## Kryptolebias marmoratus hemoglobin subunit alpha-like (XP_017284817.1)

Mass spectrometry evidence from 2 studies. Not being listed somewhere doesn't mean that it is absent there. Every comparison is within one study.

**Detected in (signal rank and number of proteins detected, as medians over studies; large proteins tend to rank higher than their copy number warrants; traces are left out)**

  forebrain — #110 of 1200 (1 study)
  liver — #100 of 800 (1 study)
  gonad — #120 of 370 (1 study)
  brain — #180 of 810 (1 study)